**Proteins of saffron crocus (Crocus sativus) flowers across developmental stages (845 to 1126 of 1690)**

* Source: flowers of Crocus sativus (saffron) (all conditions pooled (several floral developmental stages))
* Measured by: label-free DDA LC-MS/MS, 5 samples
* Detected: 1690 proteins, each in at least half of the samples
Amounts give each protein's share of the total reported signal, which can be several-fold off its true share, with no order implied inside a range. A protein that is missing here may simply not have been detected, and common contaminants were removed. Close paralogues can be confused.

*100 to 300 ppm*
* A4U43_C01F17050, Formyl transferase N-terminal domain-containing protein [A0A5P1FUK4] from Asparagus officinalis
* A4U43_C01F6710, K Homology domain-containing protein [A0A5P1FMX5] from Asparagus officinalis
* A4U43_C02F18270, HP domain-containing protein [A0A5P1FN45] from Asparagus officinalis
* A4U43_C02F5390, Beta-adaptin-like protein [A0A5P1FIU2] from Asparagus officinalis
* A4U43_C02F8140, Small nuclear ribonucleoprotein Sm D2 [A0A5P1FIQ6] from Asparagus officinalis
* A4U43_C03F14020, P-type H(+)-exporting transporter [A0A5P1FAT7] from Asparagus officinalis
* A4U43_C03F17800, inositol-3-phosphate synthase [A0A5P1FAY9] from Asparagus officinalis
* A4U43_C03F2880, Phospho-2-dehydro-3-deoxyheptonate aldolase [A0A5P1FBU7] from Asparagus officinalis
* A4U43_C03F7400, cysteine desulfurase [A0A5P1F838] from Asparagus officinalis
* A4U43_C04F6290, FAD/NAD(P)-binding domain-containing protein [A0A5P1EYQ7] from Asparagus officinalis
* A4U43_C05F20150, pyruvate decarboxylase [A0A5P1ET06] from Asparagus officinalis
* A4U43_C05F20510, Vesicle transport v-SNARE N-terminal domain-containing protein [A0A5P1ET95] from Asparagus officinalis
* A4U43_C05F20530, Peptidase M20 dimerisation domain-containing protein [A0A5P1ETT3] from Asparagus officinalis
* A4U43_C05F27630, Acetohydroxy-acid reductoisomerase [A0A5P1EZ94] from Asparagus officinalis
* A4U43_C05F31940, Plastid lipid-associated protein/fibrillin conserved domain-containing protein [A0A5P1EWP0] from Asparagus officinalis
* A4U43_C06F5910, phosphoenolpyruvate carboxylase [A0A5P1EKF8] from Asparagus officinalis
* A4U43_C06F5980, NADH dehydrogenase [ubiquinone] flavoprotein 1, mitochondrial [A0A5P1ENZ1] from Asparagus officinalis
* A4U43_C07F13690, Importin subunit alpha [A0A5P1EGY6] from Asparagus officinalis
* A4U43_C10F11290, peptidylprolyl isomerase [A0A5P1E6M5] from Asparagus officinalis
* A4U43_C10F2320, glutathione transferase [A0A5P1E003] from Asparagus officinalis
* ACT11, Actin-11 [P53496] from Arabidopsis thaliana
* AGO4B, Protein argonaute 4B [Q0JF58] from Oryza sativa
* At3g47520, Malate dehydrogenase, chloroplastic [Q9SN86] from Arabidopsis thaliana
* BIP2, Heat shock 70 kDa protein BIP2 [Q39043] from Arabidopsis thaliana
* CAC2, Biotin carboxylase, chloroplastic [O04983] from Arabidopsis thaliana
* CCT6A, T-complex protein 1 subunit zeta 1 [Q9M888] from Arabidopsis thaliana
* CPR, NADPH--cytochrome P450 reductase [A0A2I0WT84] from Dendrobium catenatum
* CYFBP, Fructose-1,6-bisphosphatase, cytosolic [Q9MA79] from Arabidopsis thaliana
* CYSC1, Cysteine synthase [A0A2I0VWX4] from Dendrobium catenatum
* DJ1B, Protein DJ-1 homolog B [Q9MAH3] from Arabidopsis thaliana
* GAL1, Galactokinase [Q9SEE5] from Arabidopsis thaliana
* HSP70-18, Heat shock 70 kDa protein 18 [Q9C7X7] from Arabidopsis thaliana
* IhCHS2, Chalcone synthase [A9ZTK7] from Iris hollandica
* LOC103697064, Plant intracellular Ras-group-related LRR protein 3-like [A0A8B9ASQ3] from Phoenix dactylifera
* LOC103697537, uracil phosphoribosyltransferase [A0A8B7BIH1] from Phoenix dactylifera
* LOC103698501, glutathione transferase [A0A8B9AQU6] from Phoenix dactylifera
* LOC103698926, Hypersensitive-induced response protein 4 [A0A8B8ZFV2] from Phoenix dactylifera
* LOC103700852, T-complex protein 1 subunit eta [A0A8B8ZER7] from Phoenix dactylifera
* LOC103700979, ATP-dependent Clp protease proteolytic subunit [A0A8B7BLM6] from Phoenix dactylifera
* LOC103701094, Small nuclear ribonucleoprotein Sm D3 [A0A8B7BM86] from Phoenix dactylifera
* LOC103701346, Probable methyltransferase PMT26 [A0A8B7BMJ8] from Phoenix dactylifera
* LOC103702486, Eukaryotic translation initiation factor 4C [A0A8B7BQC7] from Phoenix dactylifera
* LOC103703725, Ornithine aminotransferase [A0A8B8Z8U3] from Phoenix dactylifera
* LOC103703974, Chorismate synthase [A0A8B7BTW9] from Phoenix dactylifera
* LOC103704051, 26S proteasome non-ATPase regulatory subunit 7 homolog A [A0A8B7BU51] from Phoenix dactylifera
* LOC103705945, oxoglutarate dehydrogenase (succinyl-transferring) [A0A8B7BYL9] from Phoenix dactylifera
* LOC103706250, Vacuolar-sorting receptor 1-like [A0A8B7BZE3] from Phoenix dactylifera
* LOC103707401, Sucrose-phosphatase [A0A8B9AI49] from Phoenix dactylifera
* LOC103707429, Carboxypeptidase [A0A8B7C279] from Phoenix dactylifera
* LOC103711540, Phenylcoumaran benzylic ether reductase Pyrc5-like [A0A8B7CC30] from Phoenix dactylifera
* LOC103711766, Thioredoxin reductase [A0A8B7CCD9] from Phoenix dactylifera
* LOC103712075, Serine/threonine-protein phosphatase [A0A8B7CDG7] from Phoenix dactylifera
* LOC103714138, Carboxypeptidase [A0A8B8ZZ49] from Phoenix dactylifera
* LOC103714812, 3-ketoacyl-CoA synthase [A0A8B7CJF2] from Phoenix dactylifera
* LOC103715099, methenyltetrahydrofolate cyclohydrolase [A0A8B7CJZ7] from Phoenix dactylifera
* LOC103715181, Glyceraldehyde-3-phosphate dehydrogenase [A0A8B7CKA4] from Phoenix dactylifera
* LOC103716369, Uncharacterized protein At1g32220, chloroplastic isoform X1 [A0A8B7CN13] from Phoenix dactylifera
* LOC103716414, 3-oxoacyl-[acyl-carrier-protein] synthase III, chloroplastic-like [A0A8B9AX88] from Phoenix dactylifera
* LOC103716830, RuBisCO large subunit-binding protein subunit beta, chloroplastic-like [A0A8B7CP85] from Phoenix dactylifera
* LOC103717936, 3-ketoacyl-CoA thiolase 2, peroxisomal [A0A8B7CRJ5] from Phoenix dactylifera
* LOC103718041, Plasma membrane ATPase [A0A8B7CRI6] from Phoenix dactylifera
* LOC103718734, 14-3-3 protein 6-like [A0A8B7CT16] from Phoenix dactylifera
* LOC103723193, Catalase [A0A8B8ZB58] from Phoenix dactylifera
* LOC120112360, formate--tetrahydrofolate ligase [A0A8B9AKZ9] from Phoenix dactylifera
* MA16_Dca016068, Succinate dehydrogenase subunit 7, mitochondrial [A0A2I0VEM9] from Dendrobium catenatum
* MA16_Dca017487, Pyruvate kinase [A0A2I0X2X7] from Dendrobium catenatum
* MA16_Dca018713, Pyruvate kinase [A0A2I0VUY7] from Dendrobium catenatum
* MA16_Dca020912, Ribonucleases P/MRP protein subunit RPP25 [A0A2I0VN64] from Dendrobium catenatum
* MA16_Dca025859, Aconitate hydratase [A0A2I0VD22] from Dendrobium catenatum
* Os03g0268400, Probable mannose-1-phosphate guanylyltransferase 1 [Q84JH5] from Oryza sativa
* Os06g0327300, Thioredoxin reductase NTRA [Q69PS6] from Oryza sativa
* Os06g0486800, Formate dehydrogenase 1, mitochondrial [Q9SXP2] from Oryza sativa
* PAB2, Polyadenylate-binding protein 2 [P42731] from Arabidopsis thaliana
* PHI1, Glucose-6-phosphate isomerase, cytosolic [P49105] from Zea mays
* PIP1, Plasma membrane intrinsic protein [S4T630] from Gladiolus hybrid
* PPC4, Phosphoenolpyruvate carboxylase 4 [Q8GVE8] from Arabidopsis thaliana
* RAD23-1, Ubiquitin receptor RAD23 [A0A2I0W8Q1] from Dendrobium catenatum
* RALF23, Rapid alkalinization factor 23 [Q9LUS7] from Arabidopsis thaliana
* RPL26B, 60S ribosomal protein L26-2 [A0A2I0VKY2] from Dendrobium catenatum
* RPL9B, Large ribosomal subunit protein uL6z/uL6y [P49209] from Arabidopsis thaliana
* SafchiA, chitinase [B5L6N2] from Crocus sativus
* SOULd, SOUL heme-binding protein [A0A1S5T4X6] from Crocus sativus
* TBP1, 26S protease regulatory subunit 6A like [A0A2I0XCK1] from Dendrobium catenatum
* UAM3, UDP-arabinopyranose mutase 3 [Q6Z4G3] from Oryza sativa
* UXS5, UDP-glucuronate decarboxylase [A0A2I0XGJ3] from Dendrobium catenatum

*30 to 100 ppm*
* A0A5J6NPW0, ATP-binding cassette sub-family C member 4c from Crocus sativus
* A0A7S9YXP4, Phosphoglycerate kinase from Iris germanica
* A3RG88, 14-3-3 protein Lil 1433-1 from Lilium longiflorum
* A4U43_C01F20260, Coatomer WD associated region domain-containing protein [A0A5P1FTA3] from Asparagus officinalis
* A4U43_C01F36090, inorganic diphosphatase [A0A5P1FV21] from Asparagus officinalis
* A4U43_C01F5800, Delta-aminolevulinic acid dehydratase [A0A5P1FNT8] from Asparagus officinalis
* A4U43_C01F7490, Phosphoribosyltransferase domain-containing protein [A0A5P1FQ52] from Asparagus officinalis
* A4U43_C02F12370, Lysine--tRNA ligase [A0A5P1FHQ9] from Asparagus officinalis
* A4U43_C02F1500, Heat shock cognate 70 kDa protein [A0A5P1FGU4] from Asparagus officinalis
* A4U43_C02F18230, NAD-dependent epimerase/dehydratase domain-containing protein [A0A5P1FJ19] from Asparagus officinalis
* A4U43_C02F22230, Aminotransferase class I/classII domain-containing protein [A0A5P1FQ32] from Asparagus officinalis
* A4U43_C02F22580, proline--tRNA ligase [A0A5P1FKZ5] from Asparagus officinalis
* A4U43_C03F13950, Proteasome subunit alpha type [A0A5P1FCP9] from Asparagus officinalis
* A4U43_C03F15650, Uncharacterized protein [A0A5P1FC50] from Asparagus officinalis
* A4U43_C03F26540, Ribosomal protein L13a [A0A5P1FG02] from Asparagus officinalis
* A4U43_C03F28050, Uncharacterized protein [A0A5P1FFF2] from Asparagus officinalis
* A4U43_C04F13430, Uridine kinase [A0A5P1F5X7] from Asparagus officinalis
* A4U43_C04F16110, Elongation factor Tu [A0A5P1F1U8] from Asparagus officinalis
* A4U43_C04F35730, Methyltransferase [A0A5P1FB09] from Asparagus officinalis
* A4U43_C05F24410, glucose-6-phosphate 1-epimerase [A0A5P1EU50] from Asparagus officinalis
* A4U43_C05F26520, Malic enzyme [A0A5P1EZ05] from Asparagus officinalis
* A4U43_C05F26810, Phosphotransferase [A0A5P1EVF0] from Asparagus officinalis
* A4U43_C05F27230, UBC core domain-containing protein [A0A5P1EUV4] from Asparagus officinalis
* A4U43_C05F31430, NAD(P)-binding domain-containing protein [A0A5P1EXN3] from Asparagus officinalis
* A4U43_C05F660, adenylate kinase [A0A5P1EQU4] from Asparagus officinalis
* A4U43_C06F15120, Carbohydrate kinase PfkB domain-containing protein [A0A5P1EPI8] from Asparagus officinalis
* A4U43_C06F2770, NADH:ubiquinone reductase (non-electrogenic) [A0A5P1EJ47] from Asparagus officinalis
* A4U43_C07F1280, Delta-1-pyrroline-5-carboxylate synthase [A0A5P1EAF1] from Asparagus officinalis
* A4U43_C07F1550, Eukaryotic translation initiation factor 5A [A0A5P1E8R5] from Asparagus officinalis
* A4U43_C07F18470, Cell division cycle protein 48 homolog [A0A5P1ECY3] from Asparagus officinalis
* A4U43_C07F25740, K Homology domain-containing protein [A0A5P1EF68] from Asparagus officinalis
* A4U43_C07F29040, ATP synthase subunit gamma [A0A5P1EHQ3] from Asparagus officinalis
* A4U43_C07F29860, Semialdehyde dehydrogenase NAD-binding domain-containing protein [A0A5P1EG00] from Asparagus officinalis
* A4U43_C07F31680, ADF-H domain-containing protein [A0A5P1ELL5] from Asparagus officinalis
* A4U43_C07F31720, V-type proton ATPase subunit D [A0A5P1EGH8] from Asparagus officinalis
* A4U43_C07F32360, 60S ribosomal protein L4 C-terminal domain-containing protein [A0A5P1EGG6] from Asparagus officinalis
* A4U43_C07F38280, Glutathione transferase [A0A5P1EIH9] from Asparagus officinalis
* A4U43_C09F16350, Amine oxidase [A0A5P1E854] from Asparagus officinalis
* A4U43_C10F10690, Pyruvate kinase [A0A5P1E2D5] from Asparagus officinalis
* A4U43_C10F13330, Proteasome subunit beta [A0A5P1E2Y1] from Asparagus officinalis
* A4U43_C10F18090, Plectin/S10 N-terminal domain-containing protein [A0A5P1E717] from Asparagus officinalis
* A4U43_C10F1970, Aconitase/3-isopropylmalate dehydratase large subunit alpha/beta/alpha domain-containing protein [A0A5P1E4C7] from Asparagus officinalis
* A4U43_C10F5590, Methyltransferase [A0A5P1E2Q2] from Asparagus officinalis
* A4U43_C10F8190, Glutamate dehydrogenase [A0A5P1E1F1] from Asparagus officinalis
* A4U43_C10F8370, sulfate adenylyltransferase [A0A5P1E1G0] from Asparagus officinalis
* A4U43_UnF4550, Dehydrin [A0A1R3L6U1] from Asparagus officinalis
* ACCT2, Acetyl-CoA acetyltransferase 2 [Q8S4Y1] from Arabidopsis thaliana
* ACT3, Actin-3 [Q10AZ4] from Oryza sativa
* ADK-B, Adenylate kinase 4 [Q08480] from Oryza sativa
* AGD2, Probable LL-diaminopimelate aminotransferase, chloroplastic [Q10MQ2] from Oryza sativa
* AHA6, ATPase 6, plasma membrane-type [Q9SH76] from Arabidopsis thaliana
* APS1, Glucose-1-phosphate adenylyltransferase small subunit, chloroplastic [P55228] from Arabidopsis thaliana
* APS1, sulfate adenylyltransferase [A0A2I0XCB2] from Dendrobium catenatum
* ASP3, Aspartate aminotransferase 3, chloroplastic [P46644] from Arabidopsis thaliana
* At5g02570, Histone H2B.9 [Q9LZ45] from Arabidopsis thaliana
* atpA, ATP synthase subunit alpha, chloroplastic [A0A343WRQ3] from Lilium washingtonianum
* atpB, ATP synthase subunit beta [R4QSP9] from Crocus sativus
* Bp10, L-ascorbate oxidase like [A0A2I0VZM1] from Dendrobium catenatum
* CCP1, Cysteine proteinase 1 [Q10716] from Zea mays
* CRT, Calreticulin [Q9SP22] from Zea mays
* CS, Citrate synthase [A0A2I0X0V2] from Dendrobium catenatum
* CYC1-2, Cytochrome c1 2, heme protein, mitochondrial [Q9FKS5] from Arabidopsis thaliana
* CYP19-2, Peptidyl-prolyl cis-trans isomerase CYP19-2 [Q9SKQ0] from Arabidopsis thaliana
* ECA4, Calcium-transporting ATPase 4, endoplasmic reticulum-type [Q9XES1] from Arabidopsis thaliana
* EXPA2, Expansin-A2 [Q38866] from Arabidopsis thaliana
* FOLD2, Bifunctional protein FolD 2 [Q9LHH7] from Arabidopsis thaliana
* GF14F, 14-3-3-like protein GF14-F [Q06967] from Oryza sativa
* GGAT2, alanine transaminase [A0A2I0W356] from Dendrobium catenatum
* GLCNAC1PUT2, UDP-N-acetylglucosamine diphosphorylase 2 [A0A2I0V8G6] from Dendrobium catenatum
* GLSF, Ferredoxin-dependent glutamate synthase, chloroplastic [P23225] from Zea mays
* GPAT6, Glycerol-3-phosphate 2-O-acyltransferase 6 [O80437] from Arabidopsis thaliana
* GRF8, 14-3-3-like protein G-BOX factor 14 kappa [P48348] from Arabidopsis thaliana
* GWD3, Phosphoglucan, water dikinase, chloroplastic [A0A2I0XJN4] from Dendrobium catenatum
* HEMB, Delta-aminolevulinic acid dehydratase [A0A2I0VDN4] from Dendrobium catenatum
* HOP1, Hsp70-Hsp90 organizing protein 1 [Q9LNB6] from Arabidopsis thaliana
* HSP18.1, 18.1 kDa class I heat shock protein [P19037] from Arabidopsis thaliana
* HSP70-4, Heat shock 70 kDa protein 4 [Q9LHA8] from Arabidopsis thaliana
* IDH1, Isocitrate dehydrogenase [NAD] regulatory subunit 1, mitochondrial [Q8LFC0] from Arabidopsis thaliana
* IPP, Soluble inorganic pyrophosphatase [O48556] from Zea mays
* KEA2, K(+) efflux antiporter 2, chloroplastic [A0A2I0VLA3] from Dendrobium catenatum
* LACS9, 4-coumarate--CoA ligase [A0A2I0WNR0] from Dendrobium catenatum
* LAP1, Leucine aminopeptidase 1 [P30184] from Arabidopsis thaliana
* LOC103695793, V-type proton ATPase subunit C [A0A8B7BFA8] from Phoenix dactylifera
* LOC103696208, Ras-related protein RABB1c [A0A8B8IZL3] from Phoenix dactylifera
* LOC103697995, Pyruvate kinase [A0A8B7BJ45] from Phoenix dactylifera
* LOC103699862, cinnamyl-alcohol dehydrogenase [A0A8B9AHZ8] from Phoenix dactylifera
* LOC103701106, HMG1/2-like protein [A0A8B7BMB3] from Phoenix dactylifera
* LOC103701918, Leucine-rich repeat extensin-like protein 2 [A0A8B9AH56] from Phoenix dactylifera
* LOC103701977, Uncharacterized protein At4g28440-like [A0A8B7BP12] from Phoenix dactylifera
* LOC103703023, Prefoldin subunit 6 [A0A8B7BRN5] from Phoenix dactylifera
* LOC103703103, 40S ribosomal protein S14 [A0A8B7BRT5] from Phoenix dactylifera
* LOC103703987, Protein transport protein SEC23 [A0A8B7BU01] from Phoenix dactylifera
* LOC103704349, Actin-3-like [A0A8B7BUT4] from Phoenix dactylifera
* LOC103704498, Proteasome subunit beta [A0A8B7BV58] from Phoenix dactylifera
* LOC103705090, Mitochondrial Rho GTPase [A0A8B7BWP8] from Phoenix dactylifera
* LOC103705500, Uncharacterized protein LOC103705500 [A0A8B7BXJ0] from Phoenix dactylifera
* LOC103706022, Proteasome subunit beta [A0A8B7BYV7] from Phoenix dactylifera
* LOC103706174, T-complex protein 1 subunit zeta 1 [A0A8B7BZ58] from Phoenix dactylifera
* LOC103706507, Polyadenylate-binding protein [A0A8B7BZY6] from Phoenix dactylifera
* LOC103706625, UDP-glucuronate decarboxylase [A0A8B7C069] from Phoenix dactylifera
* LOC103706873, Catalase [A0A8B7C124] from Phoenix dactylifera
* LOC103707234, UDP-glucuronate decarboxylase [A0A8B7C1R2] from Phoenix dactylifera
* LOC103707242, Serine/arginine-rich-splicing factor SR34-like [A0A8B9AXX5] from Phoenix dactylifera
* LOC103708265, Beta-glucosidase BoGH3B-like [A0A8B9AN67] from Phoenix dactylifera
* LOC103708389, phosphoenolpyruvate carboxykinase (ATP) [A0A8B7C4B9] from Phoenix dactylifera
* LOC103709475, Proline iminopeptidase [A0A8B7C764] from Phoenix dactylifera
* LOC103710233, Malic enzyme [A0A8B7C8Y8] from Phoenix dactylifera
* LOC103711179, WD-40 repeat-containing protein MSI4-like [A0A8B7CAX6] from Phoenix dactylifera
* LOC103711492, Pre-mRNA-processing-splicing factor 8A [A0A8B7CBQ6] from Phoenix dactylifera
* LOC103712706, Aspartic proteinase oryzasin-1-like [A0A8B7CEG0] from Phoenix dactylifera
* LOC103712796, Omega-amidase, chloroplastic [A0A8B7CF55] from Phoenix dactylifera
* LOC103713168, 2,4-dienoyl-CoA reductase [(3E)-enoyl-CoA-producing] [A0A8B7CG16] from Phoenix dactylifera
* LOC103713729, Uncharacterized protein LOC103713729 isoform X1 [A0A8B7CH25] from Phoenix dactylifera
* LOC103714093, Coatomer subunit beta [A0A8B7MVE9] from Phoenix dactylifera
* LOC103714211, Aspartyl protease family protein 2-like [A0A8B7CI59] from Phoenix dactylifera
* LOC103714417, 3-isopropylmalate dehydrogenase [A0A8B7CID0] from Phoenix dactylifera
* LOC103714638, 26S proteasome regulatory subunit 4 homolog A-like [A0A8B7CJD5] from Phoenix dactylifera
* LOC103714881, ABC transporter F family member 1-like [A0A8B7CJG0] from Phoenix dactylifera
* LOC103714920, methionine--tRNA ligase [A0A8B9AC89] from Phoenix dactylifera
* LOC103715094, Rapid alkalinization factor-like [A0A8B7CK33] from Phoenix dactylifera
* LOC103715163, 2-hydroxyacyl-CoA lyase-like [A0A8B7CK47] from Phoenix dactylifera
* LOC103715337, 14-3-3-like protein [A0A8B7CKK5] from Phoenix dactylifera
* LOC103716974, UDP-glucuronate decarboxylase [A0A8B7CP69] from Phoenix dactylifera
* LOC103717395, 3-phosphoshikimate 1-carboxyvinyltransferase [A0A8B7CQ77] from Phoenix dactylifera
* LOC103718335, 6-phosphogluconate dehydrogenase, decarboxylating [A0A8B9AZK0] from Phoenix dactylifera
* LOC103718643, Nucleosome assembly protein 11-like [A0A8B7CT42] from Phoenix dactylifera
* LOC103719929, Probable fructokinase-6, chloroplastic isoform X1 [A0A8B7CW22] from Phoenix dactylifera
* LOC103720312, V-type proton ATPase subunit C [A0A8B9ANK0] from Phoenix dactylifera
* LOC103721526, Plasma membrane ATPase [A0A8B7D073] from Phoenix dactylifera
* LOC103721688, Glyoxysomal fatty acid beta-oxidation multifunctional protein MFP-a [A0A8B7D0K0] from Phoenix dactylifera
* LOC103721768, GrpE protein homolog [A0A8B8ZLD9] from Phoenix dactylifera
* LOC103722936, Uncharacterized protein At4g28440-like [A0A8B7D2T5] from Phoenix dactylifera
* LOC103723844, Probable ATP synthase 24 kDa subunit, mitochondrial [A0A8B7D4N8] from Phoenix dactylifera
* LOC103724152, Methyltransferase [A0A8B8ZH25] from Phoenix dactylifera
* LOC120105298, Beta-galactosidase [A0A8B8ZPW5] from Phoenix dactylifera
* LP-ExoII, Exo-1,3-beta-glucanase [Q75Z80] from Lilium longiflorum
* LSM3A, Sm-like protein LSM3A [Q9LMN4] from Arabidopsis thaliana
* MA16_Dca000231, protein-serine/threonine phosphatase [A0A2I0WTA1] from Dendrobium catenatum
* MA16_Dca002080, GDP-mannose 3,5-epimerase 1 [A0A2I0XEC3] from Dendrobium catenatum
* MA16_Dca003861, Obg-like ATPase 1 [A0A2I0X1Q0] from Dendrobium catenatum
* MA16_Dca006040, Quinone oxidoreductase-like protein [A0A2I0WK13] from Dendrobium catenatum
* MA16_Dca007523, glucose-6-phosphate 1-epimerase [A0A2I0WBC4] from Dendrobium catenatum
* MA16_Dca009147, Malate dehydrogenase [A0A2I0VQY5] from Dendrobium catenatum
* MA16_Dca010464, Methyltransferase [A0A2I0XBM6] from Dendrobium catenatum
* MA16_Dca011942, formate--tetrahydrofolate ligase [A0A2I0WDQ5] from Dendrobium catenatum
* MA16_Dca012180, Ferredoxin--NADP reductase, chloroplastic [A0A2I0VPW9] from Dendrobium catenatum
* MA16_Dca012314, DNA/RNA-binding protein Alba-like domain-containing protein [A0A2I0WRA5] from Dendrobium catenatum
* MA16_Dca015128, Triosephosphate isomerase, chloroplastic [A0A2I0VMF8] from Dendrobium catenatum
* MA16_Dca015149, Protein transport protein SEC23 [A0A2I0X4B8] from Dendrobium catenatum
* MA16_Dca016866, 3R-hydroxymyristoyl ACP dehydrase [A0A2I0WNQ9] from Dendrobium catenatum
* MA16_Dca025349, PCI domain-containing protein [A0A2I0VFV2] from Dendrobium catenatum
* MA16_Dca026412, Isoflavone reductase-like protein [A0A2I0VDB6] from Dendrobium catenatum
* METK3, S-adenosylmethionine synthase 3 [Q9SJL8] from Arabidopsis thaliana
* MFP2, Peroxisomal fatty acid beta-oxidation multifunctional protein MFP2 [Q9ZPI5] from Arabidopsis thaliana
* MS3, 5-methyltetrahydropteroyltriglutamate--homocysteine methyltransferase 3, chloroplastic [Q0WNZ5] from Arabidopsis thaliana
* MSRB3, Peptide-methionine (R)-S-oxide reductase [A0A2I0XD24] from Dendrobium catenatum
* NSF, Vesicle-fusing ATPase [Q0DGP6] from Oryza sativa
* Os02g0718900, ADP,ATP carrier protein, mitochondrial [P31691] from Oryza sativa
* OsI_37456, Pyruvate kinase 2, cytosolic [B8BM17] from Oryza sativa
* OXP1, 5-oxoprolinase 1 [Q9FIZ7] from Arabidopsis thaliana
* P30792, 2,3-bisphosphoglycerate-independent phosphoglycerate mutase from Zea mays
* P5CSB, Delta-1-pyrroline-5-carboxylate synthase B [P54888] from Arabidopsis thaliana
* PAB2, Proteasome subunit alpha type [A0A2I0X8F5] from Dendrobium catenatum
* PAC1, Proteasome subunit alpha type [A0A2I0XBP7] from Dendrobium catenatum
* PBG1, Proteasome subunit beta type-4 [Q7DLR9] from Arabidopsis thaliana
* PDC4, Pyruvate decarboxylase 4 [Q9M040] from Arabidopsis thaliana
* PDX11, Probable pyridoxal 5'-phosphate synthase subunit PDX1.1 [Q69LA6] from Oryza sativa
* PLD1, Phospholipase D alpha 1 [Q43270] from Zea mays
* PMM, Phosphomannomutase [Q259G4] from Oryza sativa
* PRXIIE-2, Peroxiredoxin-2E-2, chloroplastic [Q7F8S5] from Oryza sativa
* PSY2, 15-cis-phytoene synthase [A0A4P8D6A0] from Crocus sativus
* PUMP1, Mitochondrial uncoupling protein 1 [O81845] from Arabidopsis thaliana
* PURA, Adenylosuccinate synthetase, chloroplastic [Q96529] from Arabidopsis thaliana
* PYRB, Aspartate carbamoyltransferase, chloroplastic [Q9LD61] from Oryza sativa
* Q9SE94, Methylenetetrahydrofolate reductase (NADH) 1 from Zea mays
* RAB11D, Ras-related protein Rab11D [A0A2I0WHN5] from Dendrobium catenatum
* RGP3, UDP-arabinopyranose mutase 3 [O22666] from Arabidopsis thaliana
* RP-P0, Large ribosomal subunit protein uL10 [O24573] from Zea mays
* RPL4A, Large ribosomal subunit protein uL4z [Q9SF40] from Arabidopsis thaliana
* RPS15C, Small ribosomal subunit protein uS19y [Q9FY65] from Arabidopsis thaliana
* RPS9C, Small ribosomal subunit protein uS4y [Q9FLF0] from Arabidopsis thaliana
* RUB1, Ubiquitin-NEDD8-like protein RUB1 [P0C030] from Oryza sativa
* SHM2, Serine hydroxymethyltransferase 2, mitochondrial [Q94C74] from Arabidopsis thaliana
* SIR1, assimilatory sulfite reductase (ferredoxin) [A0A2I0W322] from Dendrobium catenatum
* SPDSYN1, Spermidine synthase 1 [A0A2I0VJ21] from Dendrobium catenatum
* SPP2, Probable sucrose-phosphatase 2 [Q9SJ66] from Arabidopsis thaliana
* TgActin1, Actin [C7G0X6] from Tulipa gesneriana
* TgGAPDH1, Glyceraldehyde-3-phosphate dehydrogenase [C4B8E5] from Tulipa gesneriana
* UAM1, UDP-arabinopyranose mutase 1 [Q8H8T0] from Oryza sativa
* UBC36, Ubiquitin-conjugating enzyme E2 36 [A0A2I0X335] from Dendrobium catenatum
* UGP2, UTP--glucose-1-phosphate uridylyltransferase 2 [Q9M9P3] from Arabidopsis thaliana
* UGT707B1, Glycosyltransferase [I7ICE3] from Crocus sativus
* USP, UDP-sugar pyrophosphorylase [A0A2I0VYL6] from Dendrobium catenatum
* VDAC5, Mitochondrial outer membrane protein porin 5 [Q84P97] from Oryza sativa
* VHA-a3, V-type proton ATPase subunit a [A0A2I0WF26] from Dendrobium catenatum
* VHA-D, V-type proton ATPase subunit D [Q9XGM1] from Arabidopsis thaliana
* YAH3, Histone H3.2 [Q402E1] from Lilium longiflorum